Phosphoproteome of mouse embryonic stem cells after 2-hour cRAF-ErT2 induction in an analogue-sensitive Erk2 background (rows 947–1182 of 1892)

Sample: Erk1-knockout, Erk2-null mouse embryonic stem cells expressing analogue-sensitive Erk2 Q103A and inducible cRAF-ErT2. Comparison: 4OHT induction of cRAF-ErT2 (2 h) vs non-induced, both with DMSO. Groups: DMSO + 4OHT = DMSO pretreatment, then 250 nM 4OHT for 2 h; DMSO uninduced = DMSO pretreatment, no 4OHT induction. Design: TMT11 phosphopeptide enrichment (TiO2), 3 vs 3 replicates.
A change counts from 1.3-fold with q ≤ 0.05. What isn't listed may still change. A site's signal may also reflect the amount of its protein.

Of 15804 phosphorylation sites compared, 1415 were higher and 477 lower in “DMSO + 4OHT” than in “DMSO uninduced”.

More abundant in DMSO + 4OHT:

| symbol | residue | accession | description | fold | consistent replicates | q |
| --- | --- | --- | --- | --- | --- | --- |
| Srek1ip1 | S94 | Q4V9W2 | Protein SREK1IP1 | 2.4-fold | 3/3 | 0.04 |
| Ampd2 | S63 | Q9DBT5 | AMP deaminase 2 | 2.4-fold | 3/3 | 0.01 |
| Dync1i2 | T154 | O88487 | Cytoplasmic dynein 1 intermediate chain 2 | 2.4-fold | 3/3 | 0.001 |
| Eml3 | S178 | Q8VC03 | Echinoderm microtubule-associated protein-like 3 | 2.4-fold | 3/3 | 0.04 |
| Pds5b | S1177 | Q4VA53 | Sister chromatid cohesion protein PDS5 homolog B | 2.4-fold | 3/3 | 0.01 |
| Cabin1 | S2126 | G3X8Q1 | Calcineurin-binding protein cabin-1 | 2.4-fold | 3/3 | 0.03 |
| Mycbp2 | S2707 | Q7TPH6 | E3 ubiquitin-protein ligase MYCBP2 | 2.4-fold | 3/3 | 0.003 |
| Ubxn2a | S54 | Q99KJ0 | UBX domain-containing protein 2A | 2.4-fold | 3/3 | 0.001 |
| Fgd1 | S82 | P52734 | FYVE, RhoGEF and PH domain-containing protein 1 | 2.4-fold | 3/3 | 0.002 |
| Jade1 | S834 | Q6ZPI0 | Protein Jade-1 | 2.4-fold | 3/3 | 0.007 |
| Cdc42bpb | S1695 | Q7TT50 | Serine/threonine-protein kinase MRCK beta | 2.4-fold | 3/3 | 0.03 |
| Nfkb1 | T942 | P25799 | Nuclear factor NF-kappa-B p105 subunit | 2.4-fold | 3/3 | 0.01 |
| Talpid3 | S333 | E9PV87 | Protein TALPID3 | 2.4-fold | 3/3 | 0.002 |
| Cobl | S538 | Q5NBX1 | Protein cordon-bleu | 2.4-fold | 3/3 | 0.01 |
| Limk2 | S293 | O54785 | LIM domain kinase 2 | 2.4-fold | 3/3 | 0.006 |
| Zfc3h1 | S356 | B2RT41 | Zinc finger, C3H1-type containing | 2.4-fold | 3/3 | 0.002 |
| Ehbp1 | S1038 | Q69ZW3 | EH domain-binding protein 1 | 2.4-fold | 3/3 | 0.003 |
| Arhgap21 | S918 | Q6DFV3 | Rho GTPase-activating protein 21 | 2.4-fold | 3/3 | 0.004 |
| Garre1 | S945 | Q8C5X1 | Granule associated Rac and RHOG effector 1 | 2.4-fold | 3/3 | 0.0007 |
| Nol8 | S716 | Q3UHX0 | Nucleolar protein 8 | 2.4-fold | 3/3 | 0.002 |
| Kdm5b | T264 | Q80Y84 | Lysine-specific demethylase 5B | 2.4-fold | 3/3 | 0.005 |
| Cdca2 | S206 | Q14B71 | Cell division cycle-associated protein 2 | 2.4-fold | 3/3 | 0.002 |
| Dock6 | S1223 | Q8VDR9 | Dedicator of cytokinesis protein 6 | 2.4-fold | 3/3 | 0.001 |
| Sh3bgrl2 | S103 | Q8BG73 | SH3 domain-binding glutamic acid-rich-like protein 2 | 2.4-fold | 3/3 | 0.0008 |
| Mga | S277 | A2AWL7 | MAX gene-associated protein | 2.4-fold | 3/3 | 0.003 |
| Dennd2c | S213 | Q6P9P8 | DENN domain-containing protein 2C | 2.4-fold | 3/3 | 0.02 |
| Srpk2 | S487 | O54781 | SRSF protein kinase 2 | 2.4-fold | 3/3 | 0.004 |
| MAP2K1/MAP2K2 | S218 | Q02750 | Dual specificity mitogen-activated protein kinase kinase 1 | 2.3-fold | 3/3 | 0.002 |
| Ranbp2 | S2088 | Q9ERU9 | E3 SUMO-protein ligase RanBP2 | 2.3-fold | 3/3 | 0.003 |
| Osbpl11 | S179 | Q8CI95 | Oxysterol-binding protein-related protein 11 | 2.3-fold | 3/3 | 0.006 |
| Trim24 | S1043 | Q64127 | Transcription intermediary factor 1-alpha | 2.3-fold | 3/3 | 0.01 |
| Tpd52l1 | S149 | O54818 | Tumor protein D53 | 2.3-fold | 3/3 | 0.02 |
| Flna | T1750 | Q8BTM8 | Filamin-A | 2.3-fold | 3/3 | 0.004 |
| Eif4b | S430 | Q8BGD9 | Eukaryotic translation initiation factor 4B | 2.3-fold | 3/3 | 0.005 |
| Znf148 | S412 | Q61624 | Zinc finger protein 148 | 2.3-fold | 3/3 | 0.0007 |
| RPS6 | S236 | P62753 | Small ribosomal subunit protein eS6 | 2.3-fold | 3/3 | 0.02 |
| Chek1 | S284 | O35280 | Serine/threonine-protein kinase Chk1 | 2.3-fold | 3/3 | 0.001 |
| Ptpn21 | S658 | Q62136 | Tyrosine-protein phosphatase non-receptor type 21 | 2.3-fold | 3/3 | 0.01 |
| Pcnt | S2014 | P48725 | Pericentrin | 2.3-fold | 3/3 | 0.04 |
| Plekhg3 | S606 | Q4VAC9 | Pleckstrin homology domain-containing family G member 3 | 2.3-fold | 3/3 | 0.01 |
| Nup35 | T48 | Q8R4R6 | Nucleoporin NUP35 | 2.3-fold | 3/3 | 0.002 |
| Chaf1b | T440 | Q9D0N7 | Chromatin assembly factor 1 subunit B | 2.3-fold | 3/3 | 0.004 |
| Trps1 | S216 | Q925H1 | Zinc finger transcription factor Trps1 | 2.3-fold | 3/3 | 0.03 |
| Tacc2 | S519 | Q9JJG0 | Transforming acidic coiled-coil-containing protein 2 | 2.3-fold | 3/3 | 0.003 |
| Plcg1 | S1248 | Q62077 | 1-phosphatidylinositol 4,5-bisphosphate phosphodiesterase gamma-1 | 2.3-fold | 3/3 | 0.01 |
| Mtfr2 | S324 | Q8VED8 | Mitochondrial fission regulator 2 | 2.3-fold | 3/3 | 0.03 |
| Nhsl3 | S952 | A2A7S8 | NHS-like protein 3 | 2.3-fold | 3/3 | 0.004 |
| Pcif1 | T135 | P59114 | mRNA (2'-O-methyladenosine-N(6)-)-methyltransferase | 2.3-fold | 3/3 | 0.002 |
| Lin28a | S200 | Q8K3Y3 | Protein lin-28 homolog A | 2.3-fold | 3/3 | 0.001 |
| Ostf1 | S203 | Q62422 | Osteoclast-stimulating factor 1 | 2.3-fold | 3/3 | 0.001 |
| Dync2li1 | S22 | Q8K0T2 | Cytoplasmic dynein 2 light intermediate chain 1 | 2.3-fold | 3/3 | 0.01 |
| HNRNPH1/HNRNPH2 | S104 | P31943 | Heterogeneous nuclear ribonucleoprotein H | 2.3-fold | 3/3 | 0.02 |
| Senp1 | S157 | P59110 | Sentrin-specific protease 1 | 2.3-fold | 3/3 | 0.005 |
| PSMA5 | S56 | P28066 | Proteasome subunit alpha type-5 | 2.3-fold | 3/3 | 0.002 |
| Rab11fip5 | S640 | Q8R361 | Rab11 family-interacting protein 5 | 2.3-fold | 3/3 | 0.001 |
| Camsap3 | S555 | Q80VC9 | Calmodulin-regulated spectrin-associated protein 3 | 2.3-fold | 3/3 | 0.002 |
| Tmem245 | S327 | B1AZA5 | Transmembrane protein 245 | 2.3-fold | 3/3 | 0.002 |
| Epha2 | S900 | Q03145 | Ephrin type-A receptor 2 | 2.3-fold | 3/3 | 0.002 |
| Ahnak | S211 | E9Q616 | AHNAK nucleoprotein | 2.3-fold | 3/3 | 0.005 |
| Rilpl1 | S7 | Q9JJC6 | RILP-like protein 1 | 2.3-fold | 3/3 | 0.001 |
| Sipa1l1 | S288 | Q8C0T5 | Signal-induced proliferation-associated 1-like protein 1 | 2.3-fold | 3/3 | 0.0009 |
| Fam91a1 | S671 | Q3UVG3 | Protein FAM91A1 | 2.3-fold | 3/3 | 0.003 |
| Mta1 | T382 | Q8K4B0 | Metastasis-associated protein MTA1 | 2.3-fold | 3/3 | 0.01 |
| Znf638 | S1569 | Q61464 | Zinc finger protein 638 | 2.3-fold | 3/3 | 0.02 |
| Rsrc2 | S46 | A2RTL5 | Arginine/serine-rich coiled-coil protein 2 | 2.3-fold | 3/3 | 0.01 |
| Map1b | S1789 | P14873 | Microtubule-associated protein 1B | 2.3-fold | 3/3 | 0.01 |
| CDKL5 | S407 | O76039 | Cyclin-dependent kinase-like 5 | 2.3-fold | 3/3 | 0.01 |
| JUN | S63 | P05412 | Transcription factor Jun | 2.3-fold | 3/3 | 0.01 |
| Golga5 | S150 | Q9QYE6 | Golgin subfamily A member 5 | 2.3-fold | 3/3 | 0.001 |
| Slc9a1 | S707 | Q61165 | Sodium/hydrogen exchanger 1 | 2.3-fold | 3/3 | 0.0009 |
| Kdm5b | T263 | Q80Y84 | Lysine-specific demethylase 5B | 2.3-fold | 3/3 | 0.003 |
| Eif4b | S445 | Q8BGD9 | Eukaryotic translation initiation factor 4B | 2.3-fold | 3/3 | 0.04 |
| BORCS5 | S75 | Q969J3 | BLOC-1-related complex subunit 5 | 2.3-fold | 3/3 | 0.02 |
| Mdm1 | S539 | Q9D067 | Nuclear protein MDM1 | 2.3-fold | 3/3 | 0.004 |
| Fgd1 | S821 | P52734 | FYVE, RhoGEF and PH domain-containing protein 1 | 2.3-fold | 3/3 | 0.001 |
| Pds5a | S1274 | Q6A026 | Sister chromatid cohesion protein PDS5 homolog A | 2.3-fold | 3/3 | 0.05 |
| Ep300 | S12 | B2RWS6 | Histone acetyltransferase p300 | 2.3-fold | 3/3 | 0.0009 |
| Pcm1 | S380 | Q9R0L6 | Pericentriolar material 1 protein | 2.3-fold | 3/3 | 0.03 |
| Dst | S2241 | Q91ZU6 | Dystonin | 2.3-fold | 3/3 | 0.004 |
| Mki67 | S337 | E9PVX6 | Proliferation marker protein Ki-67 | 2.3-fold | 3/3 | 0.03 |
| Kat6b | S359 | Q8BRB7 | Histone acetyltransferase KAT6B | 2.2-fold | 3/3 | 0.007 |
| Chek1 | S280 | O35280 | Serine/threonine-protein kinase Chk1 | 2.2-fold | 3/3 | 0.0009 |
| Eif5b | S108 | Q05D44 | Eukaryotic translation initiation factor 5B | 2.2-fold | 3/3 | 0.05 |
| MTSS1 | S322 | O43312 | Protein MTSS 1 | 2.2-fold | 3/3 | 0.003 |
| RNF2 | S41 | Q99496 | E3 ubiquitin-protein ligase RING2 | 2.2-fold | 3/3 | 0.001 |
| Eml1 | S146 | Q05BC3 | Echinoderm microtubule-associated protein-like 1 | 2.2-fold | 3/3 | 0.003 |
| Rrs1 | S163 | Q9CYH6 | Ribosome biogenesis regulatory protein homolog | 2.2-fold | 3/3 | 0.02 |
| Lin9 | S65 | Q8C735 | Protein lin-9 homolog | 2.2-fold | 3/3 | 0.03 |
| Arhgap39 | S298 | P59281 | Rho GTPase-activating protein 39 | 2.2-fold | 3/3 | 0.04 |
| Mtf1 | S5 | Q07243 | Metal regulatory transcription factor 1 | 2.2-fold | 3/3 | 0.002 |
| EPB41L1 | S546 | Q9H4G0 | Band 4.1-like protein 1 | 2.2-fold | 3/3 | 0.002 |
| Mga | S2837 | A2AWL7 | MAX gene-associated protein | 2.2-fold | 3/3 | 0.02 |
| Smarcad1 | S79 | Q04692 | SWI/SNF-related matrix-associated actin-dependent regulator of chromatin subfamily A containing DEAD/H box 1 | 2.2-fold | 3/3 | 0.001 |
| Rbm10 | S530 | Q99KG3 | RNA-binding protein 10 | 2.2-fold | 3/3 | 0.001 |
| Diaph1 | S22 | O08808 | Protein diaphanous homolog 1 | 2.2-fold | 3/3 | 0.008 |
| Ankrd11 | T1783 | E9Q4F7 | Ankyrin repeat domain-containing protein 11 | 2.2-fold | 3/3 | 0.02 |
| Map4 | S381 | P27546 | Microtubule-associated protein 4 | 2.2-fold | 3/3 | 0.03 |
| Garre1 | S934 | Q8C5X1 | Granule associated Rac and RHOG effector 1 | 2.2-fold | 3/3 | 0.003 |
| Helz | S1785 | Q6DFV5 | Probable helicase with zinc finger domain | 2.2-fold | 3/3 | 0.006 |
| Mical3 | S1171 and/or S1179 | Q8CJ19 | [F-actin]-monooxygenase MICAL3 | 2.2-fold | 3/3 | 0.001 |
| Tjp2 | S1136 | Q9Z0U1 | Tight junction protein 2 | 2.2-fold | 3/3 | 0.008 |
| Dnmt3b | S167 | O88509 | DNA (cytosine-5)-methyltransferase 3B | 2.2-fold | 3/3 | 0.009 |
| Eif3a | S584 | P23116 | Eukaryotic translation initiation factor 3 subunit A | 2.2-fold | 3/3 | 0.004 |
| Dync1li1 | S516 | Q8R1Q8 | Cytoplasmic dynein 1 light intermediate chain 1 | 2.2-fold | 3/3 | 0.002 |
| Fgd1 | S714 | P52734 | FYVE, RhoGEF and PH domain-containing protein 1 | 2.2-fold | 3/3 | 0.001 |
| Wiz | S1016 | O88286 | Protein Wiz | 2.2-fold | 3/3 | 0.01 |
| Fam91a1 | S674 | Q3UVG3 | Protein FAM91A1 | 2.2-fold | 3/3 | 0.03 |
| Fhip1b | S510 | Q3U2I3 | FHF complex subunit HOOK-interacting protein 1B | 2.2-fold | 3/3 | 0.001 |
| Mtfr2 | S318 | Q8VED8 | Mitochondrial fission regulator 2 | 2.2-fold | 3/3 | 0.01 |
| Zmym2 | S112 | Q9CU65 | Zinc finger MYM-type protein 2 | 2.2-fold | 3/3 | 0.01 |
| Nup50 | S234 | Q9JIH2 | Nuclear pore complex protein Nup50 | 2.2-fold | 3/3 | 0.05 |
| Tacc2 | S514 | Q9JJG0 | Transforming acidic coiled-coil-containing protein 2 | 2.2-fold | 3/3 | 0.04 |
| Fgd1 | S815 | P52734 | FYVE, RhoGEF and PH domain-containing protein 1 | 2.2-fold | 3/3 | 0.002 |
| Ets2 | S297 | P15037 | Protein C-ets-2 | 2.2-fold | 3/3 | 0.003 |
| Pom121 | S354 | Q8K3Z9 | Nuclear envelope pore membrane protein POM 121 | 2.2-fold | 3/3 | 0.01 |
| Ubxn2b | T59 | Q0KL01 | UBX domain-containing protein 2B | 2.2-fold | 3/3 | 0.003 |
| Lca5 | S537 and/or S543 | Q80ST9 | Lebercilin | 2.2-fold | 3/3 | 0.003 |
| Sqstm1 | T269 | Q64337 | Sequestosome-1 | 2.2-fold | 3/3 | 0.009 |
| Afdn | S655 | Q9QZQ1 | Afadin | 2.2-fold | 3/3 | 0.03 |
| Rab3ip | S218 | Q68EF0 | Rab-3A-interacting protein | 2.2-fold | 3/3 | 0.002 |
| Rfx5 | S529 | Q9JL61 | DNA-binding protein Rfx5 | 2.2-fold | 3/3 | 0.001 |
| Mtdh | T96 | Q80WJ7 | Protein LYRIC | 2.2-fold | 3/3 | 0.002 |
| Ddx20 | S569 | Q9JJY4 | Probable ATP-dependent RNA helicase DDX20 | 2.2-fold | 3/3 | 0.03 |
| Cenpa | S22 | O35216 | Histone H3-like centromeric protein A | 2.2-fold | 3/3 | 0.005 |
| Dnajc6 | S591 | Q80TZ3 | Auxilin | 2.2-fold | 3/3 | 0.005 |
| Tnks1bp1 | S568 | P58871 | 182 kDa tankyrase-1-binding protein | 2.2-fold | 3/3 | 0.02 |
| Ahctf1 | T1954 | Q8CJF7 | Protein ELYS | 2.2-fold | 3/3 | 0.004 |
| Sgta | S307 | Q8BJU0 | Small glutamine-rich tetratricopeptide repeat-containing protein alpha | 2.2-fold | 3/3 | 0.003 |
| JUN/JUND | S73 | P05412 | Transcription factor Jun | 2.2-fold | 3/3 | 0.02 |
| Ncapd2 | T1319 | Q8K2Z4 | Condensin complex subunit 1 | 2.2-fold | 3/3 | 0.001 |
| FBXO42 | S376 | Q6P3S6 | F-box only protein 42 | 2.2-fold | 3/3 | 0.007 |
| Smarca5 | T112 | Q91ZW3 | SWI/SNF-related matrix-associated actin-dependent regulator of chromatin subfamily A member 5 | 2.2-fold | 3/3 | 0.02 |
| Bud13 | S389 and/or S391 and/or S394 | Q8R149 | BUD13 homolog | 2.2-fold | 3/3 | 0.002 |
| Map2k4 | S78 | P47809 | Dual specificity mitogen-activated protein kinase kinase 4 | 2.2-fold | 3/3 | 0.008 |
| Tsc2 | S1339 and/or S1340 and/or S1343 | Q61037 | Tuberin | 2.2-fold | 3/3 | 0.04 |
| Map4k1 | S419 | P70218 | Mitogen-activated protein kinase kinase kinase kinase 1 | 2.2-fold | 3/3 | 0.0009 |
| Ahctf1 | S1507 | Q8CJF7 | Protein ELYS | 2.2-fold | 3/3 | 0.01 |
| Garre1 | T940 | Q8C5X1 | Granule associated Rac and RHOG effector 1 | 2.2-fold | 3/3 | 0.01 |
| Actn4/Actn2/Actn3/… | S160 | P57780 | Alpha-actinin-4 | 2.2-fold | 3/3 | 0.006 |
| Plcg1 | S1221 | Q62077 | 1-phosphatidylinositol 4,5-bisphosphate phosphodiesterase gamma-1 | 2.2-fold | 3/3 | 0.04 |
| L3mbtl3 | T609 | Q8BLB7 | Lethal(3)malignant brain tumor-like protein 3 | 2.2-fold | 3/3 | 0.03 |
| Crtc2 | S461 | Q3U182 | CREB-regulated transcription coactivator 2 | 2.2-fold | 3/3 | 0.003 |
| Kmt2a | S1233 | P55200 | Histone-lysine N-methyltransferase 2A | 2.2-fold | 3/3 | 0.001 |
| Nup98 | T670 | Q6PFD9 | Nuclear pore complex protein Nup98-Nup96 | 2.2-fold | 3/3 | 0.02 |
| Twf1 | S143 | Q91YR1 | Twinfilin-1 | 2.1-fold | 3/3 | 0.002 |
| Srpk2 | T485 | O54781 | SRSF protein kinase 2 | 2.1-fold | 3/3 | 0.001 |
| Zbtb11 | S508 | G5E8B9 | Zinc finger and BTB domain-containing protein 11 | 2.1-fold | 3/3 | 0.002 |
| Tle4 | S222 | Q62441 | Transducin-like enhancer protein 4 | 2.1-fold | 3/3 | 0.02 |
| Trmt44 | S76 | Q9D2Q2 | Probable tRNA (uracil-O(2)-)-methyltransferase | 2.1-fold | 3/3 | 0.003 |
| SRGAP3 | S858 | O43295 | SLIT-ROBO Rho GTPase-activating protein 3 | 2.1-fold | 3/3 | 0.03 |
| Irs2 | S343 and/or T347 | P81122 | Insulin receptor substrate 2 | 2.1-fold | 3/3 | 0.001 |
| Slf2 | S318 | Q6P9P0 | SMC5-SMC6 complex localization factor protein 2 | 2.1-fold | 3/3 | 0.002 |
| Nav2 | S1173 | E9Q842 |  | 2.1-fold | 3/3 | 0.004 |
| Ncoa7 | S92 | Q6DFV7 | Nuclear receptor coactivator 7 | 2.1-fold | 3/3 | 0.02 |
| Armcx2 | S104 | Q6A058 | Armadillo repeat-containing X-linked protein 2 | 2.1-fold | 3/3 | 0.002 |
| Srgap2 | S1053 | Q91Z67 | SLIT-ROBO Rho GTPase-activating protein 2 | 2.1-fold | 3/3 | 0.002 |
| Atxn2l | S109 | Q7TQH0 | Ataxin-2-like protein | 2.1-fold | 3/3 | 0.04 |
| Rhbdf2 | S357 | Q80WQ6 | Inactive rhomboid protein 2 | 2.1-fold | 3/3 | 0.01 |
| Nelfa | S363 | Q8BG30 | Negative elongation factor A | 2.1-fold | 3/3 | 0.008 |
| Rbm3 | S135 | O89086 | RNA-binding protein 3 | 2.1-fold | 3/3 | 0.02 |
| Rpgr | S518 | Q9R0X5 | X-linked retinitis pigmentosa GTPase regulator | 2.1-fold | 3/3 | 0.001 |
| Huwe1 | S3922 and/or T3927 and/or T3930 | Q7TMY8 | E3 ubiquitin-protein ligase HUWE1 | 2.1-fold | 3/3 | 0.008 |
| Pkn2 | S582 | Q8BWW9 | Serine/threonine-protein kinase N2 | 2.1-fold | 3/3 | 0.007 |
| Arfgef2 | S624 | A2A5R2 | Brefeldin A-inhibited guanine nucleotide-exchange protein 2 | 2.1-fold | 3/3 | 0.007 |
| EMC4 | S36 | Q5J8M3 | ER membrane protein complex subunit 4 | 2.1-fold | 3/3 | 0.03 |
| Cep135 | T1134 | Q6P5D4 | Centrosomal protein of 135 kDa | 2.1-fold | 3/3 | 0.003 |
| Anapc1 | S688 | P53995 | Anaphase-promoting complex subunit 1 | 2.1-fold | 3/3 | 0.001 |
| Chaf1b | S442 | Q9D0N7 | Chromatin assembly factor 1 subunit B | 2.1-fold | 3/3 | 0.04 |
| Arhgap35 | S1176 | Q91YM2 | Rho GTPase-activating protein 35 | 2.1-fold | 3/3 | 0.006 |
| Zbtb21 | S352 | E9Q444 | Zinc finger and BTB domain containing 21 | 2.1-fold | 3/3 | 0.02 |
| Tpr | T2135 | F6ZDS4 | Nucleoprotein TPR | 2.1-fold | 3/3 | 0.01 |
| Bin2 | S392 | D3Z6Q9 | Bridging integrator 2 | 2.1-fold | 3/3 | 0.02 |
| Rtn4 | T430 | Q99P72 | Reticulon-4 | 2.1-fold | 3/3 | 0.02 |
| Trappc12 | S314 | Q8K2L8 | Trafficking protein particle complex subunit 12 | 2.1-fold | 3/3 | 0.01 |
| PFKFB2 | S483 and/or S493 | O60825 | 6-phosphofructo-2-kinase/fructose-2,6-bisphosphatase 2 | 2.1-fold | 3/3 | 0.008 |
| Atp1a1/Atp1a3/Atp1a2 | S722 | Q8VDN2 | Sodium/potassium-transporting ATPase subunit alpha-1 | 2.1-fold | 3/3 | 0.04 |
| Mybbp1a | S1308 | Q7TPV4 | Myb-binding protein 1A | 2.1-fold | 3/3 | 0.004 |
| Lysmd2 | S31 | Q9D7V2 | LysM and putative peptidoglycan-binding domain-containing protein 2 | 2.1-fold | 3/3 | 0.006 |
| Rtn4 | T171 | Q99P72 | Reticulon-4 | 2.1-fold | 3/3 | 0.002 |
| Mical3 | S1216 | Q8CJ19 | [F-actin]-monooxygenase MICAL3 | 2.1-fold | 3/3 | 0.03 |
| Rif1 | S2194 | Q6PR54 | Telomere-associated protein RIF1 | 2.1-fold | 3/3 | 0.01 |
| Dact2 | S450 | Q7TN08 | Dapper homolog 2 | 2.1-fold | 3/3 | 0.04 |
| Mta1 | S522 | Q8K4B0 | Metastasis-associated protein MTA1 | 2.1-fold | 3/3 | 0.002 |
| Hspbp1 | S349 | Q99P31 | Hsp70-binding protein 1 | 2.1-fold | 3/3 | 0.008 |
| Spen | S1293 | Q62504 | Msx2-interacting protein | 2.1-fold | 3/3 | 0.009 |
| Map1a | T2182 | Q9QYR6 | Microtubule-associated protein 1A | 2.1-fold | 3/3 | 0.006 |
| Mrtfb | S209 | P59759 | Myocardin-related transcription factor B | 2.1-fold | 3/3 | 0.03 |
| Myo9b | S717 | Q9QY06 | Unconventional myosin-IXb | 2.1-fold | 3/3 | 0.002 |
| Cobl | S1218 | Q5NBX1 | Protein cordon-bleu | 2.1-fold | 3/3 | 0.04 |
| Tjp2 | S1133 | Q9Z0U1 | Tight junction protein 2 | 2.1-fold | 3/3 | 0.002 |
| Tacc2 | S556 | Q9JJG0 | Transforming acidic coiled-coil-containing protein 2 | 2.1-fold | 3/3 | 0.02 |
| Mdc1 | S1170 and/or S1176 | Q5PSV9 | Mediator of DNA damage checkpoint protein 1 | 2.1-fold | 3/3 | 0.003 |
| Dmtn | S152 | Q9WV69 | Dematin | 2.1-fold | 3/3 | 0.006 |
| Znf521 | T615 | Q6KAS7 | Zinc finger protein 521 | 2.1-fold | 3/3 | 0.006 |
| Srrm1 | S412 | Q52KI8 | Serine/arginine repetitive matrix protein 1 | 2.1-fold | 3/3 | 0.006 |
| Ralgapa1 | S859 | Q6GYP7 | Ral GTPase-activating protein subunit alpha-1 | 2.1-fold | 3/3 | 0.03 |
| Arhgap21 | S914 | Q6DFV3 | Rho GTPase-activating protein 21 | 2.1-fold | 3/3 | 0.003 |
| Wdr47 | S312 | Q8CGF6 | WD repeat-containing protein 47 | 2.1-fold | 3/3 | 0.002 |
| Phf20 | S519 | Q8BLG0 | PHD finger protein 20 | 2.1-fold | 3/3 | 0.009 |
| Eif4b | S425 | Q8BGD9 | Eukaryotic translation initiation factor 4B | 2.1-fold | 3/3 | 0.01 |
| Brd8 | S272 | Q8R3B7 | Bromodomain-containing protein 8 | 2.1-fold | 3/3 | 0.003 |
| Gli1 | S1001 | P47806 | Zinc finger protein GLI1 | 2.1-fold | 3/3 | 0.01 |
| Msh6 | S60 | P54276 | DNA mismatch repair protein Msh6 | 2.1-fold | 3/3 | 0.003 |
| Zc3hc1 | T351 | Q80YV2 | Zinc finger C3HC-type protein 1 | 2.1-fold | 3/3 | 0.02 |
| Smarca5 | S136 | Q91ZW3 | SWI/SNF-related matrix-associated actin-dependent regulator of chromatin subfamily A member 5 | 2.1-fold | 3/3 | 0.003 |
| Smarca1 | T106 | Q6PGB8 | SWI/SNF-related matrix-associated actin-dependent regulator of chromatin subfamily A member 1 | 2.1-fold | 3/3 | 0.002 |
| Ska3 | S144 | Q8C263 | SKA complex subunit 3 | 2.1-fold | 3/3 | 0.01 |
| Mtfr2 | S317 | Q8VED8 | Mitochondrial fission regulator 2 | 2.1-fold | 3/3 | 0.006 |
| Arhgap19 | S422 | Q8BRH3 | Rho GTPase-activating protein 19 | 2.1-fold | 3/3 | 0.002 |
| Mybbp1a | T14 | Q7TPV4 | Myb-binding protein 1A | 2.1-fold | 3/3 | 0.04 |
| Prrc2b | S417 | Q7TPM1 | Protein PRRC2B | 2.1-fold | 3/3 | 0.002 |
| Eif4enif1 | S373 | Q9EST3 | Eukaryotic translation initiation factor 4E transporter | 2.1-fold | 3/3 | 0.04 |
| Cep170/Plin5 | S1152 | Q6A065 | Centrosomal protein of 170 kDa | 2.1-fold | 3/3 | 0.002 |
| Agap1 | S605 | Q8BXK8 | Arf-GAP with GTPase, ANK repeat and PH domain-containing protein 1 | 2.1-fold | 3/3 | 0.01 |
| Map4k1 | S403 | P70218 | Mitogen-activated protein kinase kinase kinase kinase 1 | 2.1-fold | 3/3 | 0.003 |
| Wiz | S1039 | O88286 | Protein Wiz | 2.1-fold | 3/3 | 0.04 |
| Trappc12 | T302 | Q8K2L8 | Trafficking protein particle complex subunit 12 | 2.1-fold | 3/3 | 0.02 |
| Sall3 | S646 | Q62255 | Sal-like protein 3 | 2.1-fold | 3/3 | 0.002 |
| Brd8 | S268 | Q8R3B7 | Bromodomain-containing protein 8 | 2.1-fold | 3/3 | 0.006 |
| Zmym2 | S837 | Q9CU65 | Zinc finger MYM-type protein 2 | 2.1-fold | 3/3 | 0.002 |
| Tacc2 | S552 | Q9JJG0 | Transforming acidic coiled-coil-containing protein 2 | 2.1-fold | 3/3 | 0.02 |
| Dmtn | S11 | Q9WV69 | Dematin | 2.1-fold | 3/3 | 0.03 |
| Eif4b | S497 | Q8BGD9 | Eukaryotic translation initiation factor 4B | 2.1-fold | 3/3 | 0.02 |
| Tpr | T2184 | F6ZDS4 | Nucleoprotein TPR | 2.1-fold | 3/3 | 0.006 |
| Hic2 | S162 | Q9JLZ6 | Hypermethylated in cancer 2 protein | 2.1-fold | 3/3 | 0.009 |
| Usp10 | S364 | P52479 | Ubiquitin carboxyl-terminal hydrolase 10 | 2.1-fold | 3/3 | 0.005 |
| Prkd2 | S197 and/or S198 | Q8BZ03 | Serine/threonine-protein kinase D2 | 2.1-fold | 3/3 | 0.04 |
| Itpkc | S212 | Q7TS72 | Inositol-trisphosphate 3-kinase C | 2.1-fold | 3/3 | 0.02 |
| SENP2 | S333 | Q9HC62 | Sentrin-specific protease 2 | 2-fold | 3/3 | 0.005 |
| Rad18 | S99 | Q9QXK2 | E3 ubiquitin-protein ligase RAD18 | 2-fold | 3/3 | 0.002 |
| Prkd3/Prkd1 | S395 | Q8K1Y2 | Serine/threonine-protein kinase D3 | 2-fold | 3/3 | 0.004 |
| FBXO42 | S365 | Q6P3S6 | F-box only protein 42 | 2-fold | 3/3 | 0.008 |

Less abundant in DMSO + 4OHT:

| gene name | site | accession | name | fold | consistent replicates | q |
| --- | --- | --- | --- | --- | --- | --- |
| Cdca2 | S296 | Q14B71 | Cell division cycle-associated protein 2 | 1.3-fold | 3/3 | 0.05 |
| Dcaf8 | S124 | Q8N7N5 | DDB1- and CUL4-associated factor 8 | 1.3-fold | 3/3 | 0.05 |
| Pus7 | S40 | Q91VU7 | Pseudouridylate synthase 7 homolog | 1.3-fold | 3/3 | 0.05 |
| Depdc5 | S525 | P61460 | GATOR1 complex protein DEPDC5 | 1.3-fold | 3/3 | 0.05 |